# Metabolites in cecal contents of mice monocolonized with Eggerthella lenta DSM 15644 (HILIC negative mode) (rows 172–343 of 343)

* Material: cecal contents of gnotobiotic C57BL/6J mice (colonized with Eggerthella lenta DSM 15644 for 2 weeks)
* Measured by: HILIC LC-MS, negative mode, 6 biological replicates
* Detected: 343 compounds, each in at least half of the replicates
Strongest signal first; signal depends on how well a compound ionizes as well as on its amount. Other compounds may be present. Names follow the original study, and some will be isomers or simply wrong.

rank,compound,seen_in
172,4-Hydroxyphenyllactic acid,6/6
173,Gly-Asn,6/6
174,Ser-Thr,6/6
175,Pro-Val,6/6
176,Ser-Glu,6/6
177,Thr-Asp,6/6
178,Sarcosine,6/6
179,4-Guanidinobutyric acid,6/6
180,Leu-Asp,6/6
181,N-Acetylgalactosaminitol,6/6
182,N-Acetyltyrosine,6/6
183,Isovitexin,6/6
184,Homogentisic acid,6/6
185,Val-Gly-Val,6/6
186,Wogonoside,6/6
187,Ala-Ala,6/6
188,LPC O-16:1,6/6
189,Phe-Thr,6/6
190,Pro-Glu,6/6
191,Phe-Asp,6/6
192,Asn-Ser,6/6
193,Aleuritic acid,6/6
194,Naringenin 4'-O-glucuronide,6/6
195,Ala-Leu,6/6
196,Tyr-Thr,6/6
197,Saccharopine,6/6
198,Genistin,6/6
199,N-Acetylglucosaminylasparagine,6/6
200,3-Hydroxyhippuric acid,6/6
201,Glutaric acid,6/6
202,His-Thr,6/6
203,2'-O-Methylcytidine,6/6
204,Asp-Pro,6/6
205,LPC 16:1,6/6
206,Valyl-Valine,6/6
207,Leu-Ser,6/6
208,Glutamyl-Alanine,6/6
209,Alanyl-isoleucine,6/6
210,His-Glu,6/6
211,Phenylalanyl-glutamic acid,6/6
212,Guanine,6/6
213,3-Hydroxyglutaric acid,6/6
214,Val-Ser,6/6
215,Leu-Thr,6/6
216,Isoschaftoside,6/6
217,Glu-Leu,6/6
218,N-Acetylornithine,6/6
219,Phe-Gly,6/6
220,alpha-Glutamyl-aspartic acid,6/6
221,Sinapic acid,6/6
222,Dimethylarginine,6/6
223,PG 44:12,6/6
224,Chenodeoxycholic acid 24-acyl-beta-D-glucuronide,6/6
225,4-Hydroxyquinoline-2-carbaldehyde,6/6
226,"3-Oxo-1,8-octanedicarboxylic acid",6/6
227,Ile-Lys,6/6
228,Tyr-Glu,6/6
229,delta-Hydroxylysine,6/6
230,N-Methylglutamic acid,6/6
231,gamma-Glutamyltyrosine,6/6
232,Methionyl-Valine,6/6
233,Fumaric acid,6/6
234,Leu-Gln,6/6
235,4-Acetamidobutyric acid,6/6
236,Ser-Gly,6/6
237,13-HOTrE,6/6
238,Tyr-Asp,6/6
239,3-Phenyllactic acid,6/6
240,Hydroxycitric acid lactone,6/6
241,Asparaginyl-Alanine,6/6
242,Pro-Met,6/6
243,Pro-Leu,6/6
244,Glu-Thr,6/6
245,Pimelic acid,6/6
246,Pro-Phe,6/6
247,N-Acetylphenylalanine,6/6
248,Tyr-Leu,6/6
249,Phe-Ser,6/6
250,Asn-Thr,6/6
251,Asn-Asp,6/6
252,Glu-His,6/6
253,Glycyl-Phenylalanine,6/6
254,Gly-Lys,6/6
255,Neodiosmin,6/6
256,Cysteic acid,6/6
257,gamma-Glutamylmethionine,6/6
258,Hexadecanedioic acid,6/6
259,14-HDoHE,6/6
260,16-Hydroxyhexadecanoic acid,6/6
261,Gly-Tyr,6/6
262,LPC 18:3,6/6
263,Formononetin,6/6
264,Val-Tyr,6/6
265,Traumatic acid,6/6
266,4-Hydroxyphenylpyruvic acid,6/6
267,Thr-Ala,6/6
268,His-Gln,6/6
269,N-Acetylmannosamine,6/6
270,Leu-Lys,6/6
271,His-Asp,6/6
272,Gentisic acid,6/6
273,N-Acetylgalactosamine 4-sulfate,6/6
274,Met-Gln,6/6
275,Thr-Gly-Thr,6/6
276,Ile-Met,6/6
277,N-Cinnamoylglycine,6/6
278,Ser-Gly-Ser,6/6
279,Phe-Leu,6/6
280,Adenine,6/6
281,Gln-Val,6/6
282,Ser-Gln,6/6
283,Swertisin,6/6
284,"1,4-Cyclohexanedicarboxylic acid",6/6
285,Ile-Gly-Ile,6/6
286,LPE 22:6,6/6
287,Gln-Leu,6/6
288,Vanillin,6/6
289,4-Hydroxy-6-methyl-2-pyrone,6/6
290,2-Methylglutaric acid,6/6
291,o-Tyrosine,6/6
292,Phe-Val,6/6
293,Valyl-Methionine,6/6
294,His-Leu,6/6
295,Ala-Phe,6/6
296,Thr-Val-Leu,6/6
297,Tryptophyl-Leucine,6/6
298,LPC 20:1,6/6
299,Histidyl-Alanine,6/6
300,Phe-Ala,6/6
301,5-Hydroxyindole-3-acetic acid,6/6
302,Gly-Arg,6/6
303,Val-Lys,6/6
304,LPC 20:4,6/6
305,Ser-Lys,6/6
306,Met-Ile,6/6
307,Ala-His,5/6
308,Ile-Arg,6/6
309,Val-Phe,6/6
310,LPG 18:1,6/6
311,Lys-Val,6/6
312,Isoleucyl-Phenylalanine,6/6
313,Gln-Thr,6/6
314,Gln-Ser,5/6
315,LPC 14:0,5/6
316,PG 40:8,6/6
317,Asn-Gln,6/6
318,Dehydroascorbic acid,6/6
319,Val-His,6/6
320,12-HETE,6/6
321,Leu-His,6/6
322,LPC 20:5,6/6
323,Trp-Val,6/6
324,Phe-Lys,6/6
325,Met-Thr,6/6
326,Purine,6/6
327,Alanyl-lysine,6/6
328,Ser-Tyr,6/6
329,LPE 18:3,6/6
330,Tyrosyl-Valine,6/6
331,Ser-His,5/6
332,Linoleoylglycine,6/6
333,Leu-Trp,6/6
334,1-Methyluric acid,6/6
335,Dodecanedioic acid,6/6
336,Met-Asp,6/6
337,Leu-Arg,4/6
338,Thr-His,3/6
339,Val-Arg,5/6
340,LPC 20:3,6/6
341,N-Oleoylglycine,6/6
342,Met-Ser,6/6
343,Cysteine-glutathione disulfide,3/6